**Escherichia coli Chaperone protein ClpB (clpB)**

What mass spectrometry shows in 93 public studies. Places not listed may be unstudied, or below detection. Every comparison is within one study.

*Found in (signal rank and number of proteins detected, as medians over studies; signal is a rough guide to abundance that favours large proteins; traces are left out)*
cultured cells (Escherichia coli with Eggerthella lenta)  no. 17 of 1300 (1 study)
cultured cells (Escherichia coli with Piromyces finnis)  no. 27 of 1600 (1 study)
bdelloplasts (Escherichia coli with Bdellovibrio bacteriovorus)  no. 52 of 670 (1 study)
cultured cells  no. 90 of 1600 (72 studies, middle half 28 to 150)
cultured cells (Escherichia coli with Escherichia virus T7)  no. 120 of 2700 (1 study)
cultured cells (Escherichia coli with Escherichia phage hildybeyeler)  no. 130 of 2400 (1 study)
adhered cells  no. 100 of 1000 (1 study)
biofilm  no. 300 of 2100 (2 studies, 250 to 340)
SNU-C5 cells (Homo sapiens with Escherichia coli)  no. 2500 of 9100 (1 study)

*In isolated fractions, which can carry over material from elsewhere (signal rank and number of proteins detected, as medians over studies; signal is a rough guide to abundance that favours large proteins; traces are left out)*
cultured cells, membrane vesicles, gradient fraction 8  no. 17 of 2000 (1 study)
cultured cells, membrane vesicles  no. 21 of 1500 (1 study)
cultured cells, membrane vesicles, gradient fraction 7  no. 28 of 2000 (1 study)
cultured cells, membrane vesicles, gradient fraction 11  no. 30 of 1900 (1 study)
cultured cells, membrane vesicles, gradient fraction 10  no. 24 of 1100 (1 study)
cultured cells, inclusion bodies  no. 28 of 1100 (1 study)
cultured cells, membranes  no. 42 of 2000 (1 study)
cultured cells, membrane vesicles, gradient fraction 6  no. 57 of 2000 (1 study)
culture medium (Escherichia phage lambda with Escherichia coli)  no. 58 of 1500 (1 study)
cultured cells, 20S particles  no. 51 of 1100 (1 study)
cultured cells, 30S ribosomal particles  no. 54 of 1000 (1 study)
cultured cells, cell surface  no. 50 of 700 (1 study)
cultured cells, membrane vesicles, gradient fraction 5  no. 98 of 2000 (1 study)
cultured cells, OOPS interphase  no. 76 of 1100 (1 study)
cultured cells, membrane vesicles, gradient fraction 3  no. 100 of 1600 (1 study)
cultured cells, membrane vesicles, gradient fraction 4  no. 120 of 2000 (1 study)
cultured cells, Tris-soluble fraction  no. 82 of 830 (1 study)
colony biofilm, outer membrane and extracellular matrix  no. 77 of 610 (1 study)
cultured cells, 50S ribosomal particles  no. 99 of 860 (1 study)
cultured cells, 40S particles  no. 120 of 1000 (1 study)
cultured cells, soluble high molecular weight fraction  no. 170 of 1800 (1 study)
cultured cells, ribosomes  no. 150 of 660 (1 study)
cultured cells, extracellular vesicles  no. 160 of 750 (1 study)
cultured cells, soluble fraction  no. 280 of 2100 (1 study)
cultured cells, insoluble fraction  no. 350 of 1500 (4 studies, 21 to 520)

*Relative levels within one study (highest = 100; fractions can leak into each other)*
fractions of cultured cells: membrane vesicles, gradient fraction 8 100, membrane vesicles 97, membrane vesicles, gradient fraction 10 75, membrane vesicles, gradient fraction 7 70, down to membrane vesicles, gradient fraction 4 40
fractions of cultured cells: Tris-soluble fraction 100, Tris/Triton X-100-soluble fraction 18, Tris/SDS-soluble fraction 10

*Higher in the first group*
Escherichia coli cells; pta mutant vs wild type: 2.4x (n=3)
Escherichia coli MG1655 cells grown in LB; dnaKJ deletion vs wild type: 16x (n=2)
Escherichia coli MG1655 cells grown in LB; dnaKJ and lon deletion vs wild type: 22x (n=2)
Escherichia coli BW25113 cultures; ssrA deletion vs wild type, mid-log in LB: 1.5x (n=3)
Escherichia coli BW25113 cultures carrying the pMW118 vector; ssrA deletion vs wild type, both with pMW118 vector: 1.6x (n=3)
Escherichia coli MG1655 cultures; CP4-57 prophage deletion vs wild type, mid-log in LB: 1.5x (n=3)
Escherichia coli K-12 cells; valine added vs no addition, editing-deficient IleRS: 4.7x (n=4)
Escherichia coli K-12 cells; norvaline added vs no addition, editing-deficient IleRS: 5.4x (n=4)
uropathogenic Escherichia coli CFT073 cells grown in MOPS glucose minimal medium; fur deletion vs wild type, anaerobic growth: 1.5x (n=3)
Escherichia coli K-12 DH5α cells grown in M9LB medium; early stationary phase vs exponential phase: 2.9x (n=3)
OOPS interphase (protein-RNA adducts) from UV-cross-linked Escherichia coli K-12 DH5α cells grown in M9LB medium; early stationary phase vs exponential phase: 3.9x (n=3)
Escherichia coli K-12 MG1655 cultures; lon E240K suppressor vs rnpA49 parent, both at 30 C: 2.7x (n=2)
Escherichia coli K-12 MG1655 cultures; lon E240K suppressor vs rnpA49 parent, both at 40 C: 2.2x (n=2)
Escherichia coli K-12 MG1655 cultures; 5x rnpA49 amplification vs rnpA49 parent, both at 30 C: 1.5x (n=2)
Escherichia coli clinical isolate FI10 cultures in LB medium; recA deletion vs wild type, both treated with ciprofloxacin: 1.6x (n=6)
Escherichia coli BLR(DE3) cells grown in Luria Bertani broth; stationary phase (22 h) vs exponential phase (3 h): 1.9x (n=5)
engineered E. coli strain MX203 cultures; 0.5 mM IPTG vs no IPTG, phaB plasmid: 1.8x (n=3)
human SNU-C5 colorectal cancer cells; EPEC-0 infection (2 h) vs uninfected: 4.5x (n=2)
human SNU-C5 colorectal cancer cells; EPEC-1 infection (2 h) vs uninfected: 20x (n=2)
human SNU-C5 colorectal cancer cells; EPEC-2 infection (2 h) vs uninfected: 19x (n=2)
human SNU-C5 colorectal cancer cells; EPEC-1 TirAA infection (2 h) vs uninfected: 27x (n=2)

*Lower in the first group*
Escherichia coli K-12 MG1655 cells grown in MOPS glucose minimal medium; aerobic vs anaerobic growth, wild type: 2.1x (n=3)
Escherichia coli K-12 cells growing in LB; 90 min outgrowth vs stationary phase (0 min): 2.7x (n=2)
Escherichia coli MG1655 cultures grown to mid-log phase; rpoB H526Y mutant vs wild type: 1.5x (n=3)
Escherichia coli ATCC 25922 grown to early stationary phase in Mueller-Hinton broth; nitroxoline-resistant mutant M10 vs wild type: 1.7x (n=4)
Escherichia coli K-12 MG1655 cultures in minimal medium; 0.95 mM glyphosate from start (chronic) vs vehicle control: 2.6x (n=3)
formatotrophic engineered Escherichia coli strains carrying a mevalonate pathway plasmid, grown on formate and glucose; K4M-derived strains (cnFDH) vs K4e parent (psFDH), during mevalonate production: 3.4x (n=4)
Escherichia coli ATCC 25922 cells grown in LB to early stationary phase; corramycin (0.125x MIC) vs DMSO: 1.7x (n=4)
engineered formatotrophic Escherichia coli K4 strains carrying the mevalonate pathway plasmid; K4M* strain vs K4e parental strain, during mevalonate production: 2.5x (n=4)
engineered formatotrophic Escherichia coli K4 strains carrying the mevalonate pathway plasmid; evolved K4Me1 vs K4e parental strain, during mevalonate production: 4x (n=4)
engineered formatotrophic Escherichia coli K4 strains carrying the mevalonate pathway plasmid; evolved K4Me2 vs K4e parental strain, during mevalonate production: 3.7x (n=4)
engineered formatotrophic Escherichia coli K4 strains; K4M* strain vs K4e parental strain: 3.6x (n=3); this study has 2 more such comparisons
Escherichia coli BW25113 cells grown in M9 minimal medium; glucose plus casamino acids vs glucose only, wild type: 1.5x (n=3)

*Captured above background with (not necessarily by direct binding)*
streptavidin pull-downs from wild-type Escherichia coli cell lysate; Ap3A photoaffinity probe with UV vs beads only: 39x (n=3)
streptavidin pull-downs from wild-type Escherichia coli cell lysate; Ap3A photoaffinity probe vs control compound con-1: 17x (n=3)
photoaffinity probe streptavidin pull-downs from Escherichia coli K-12 lysate; phosphohistidine analog probe pull-down vs methyl control probe pull-down: 2.4x (n=3)

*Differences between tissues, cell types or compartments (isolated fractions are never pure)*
Escherichia coli K-12 MG1655 cells grown in LB to early stationary phase; Tris/Triton X-100-soluble fraction vs Tris-soluble fraction: 3.9x lower (n=3)
Escherichia coli K-12 MG1655 cells grown in LB to early stationary phase; Tris/SDS-soluble fraction vs Tris-soluble fraction: 8.1x lower (n=3)
Escherichia coli cultured cells; outer membrane vesicles vs parent whole bacteria: 1.9x higher (n=3)